Drosophila melanogaster Hrs Hepatocyte growth factor-regulated tyrosine kinase substrate

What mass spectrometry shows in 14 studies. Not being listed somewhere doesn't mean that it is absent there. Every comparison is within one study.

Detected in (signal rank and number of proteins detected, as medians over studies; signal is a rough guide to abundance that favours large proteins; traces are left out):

S2R+ cells: no. 820 of 4200 (1 study)
testis: no. 960 of 5700 (1 study)
midgut: no. 710 of 2400 (1 study)
head: no. 1500 of 4600 (4 studies, 680 to 1700)
prepupa: no. 2000 of 6900 (1 study)
whole body: no. 1800 of 4900 (2 studies, 1700 to 2000)
preblastoderm embryo extract: no. 1500 of 2500 (1 study)
larva: no. 2500 of 5100 (2 studies, 2400 to 2500)

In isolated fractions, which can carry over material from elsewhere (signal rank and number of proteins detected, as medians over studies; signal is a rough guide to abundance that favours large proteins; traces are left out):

ovarian somatic cells, chromatin: no. 180 of 690 (1 study)

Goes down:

POLγ exonuclease-deficient mtDNA mutator vs tamas wild-type control [fat body of third instar Drosophila melanogaster larvae]: 2-fold (n=4)

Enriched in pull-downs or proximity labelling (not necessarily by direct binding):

detour:GFP pull-down vs GFP alone [anti-GFP pull-downs from Drosophila S2 cells vs anti-GFP pull-downs from Drosophila S2 cells expressing GFP]: 11-fold (n=3)
MIM-Emerald pull-down vs yw control pull-down [anti-GFP pull-downs from salivary glands of third instar Drosophila melanogaster larvae]: 6-fold (n=4)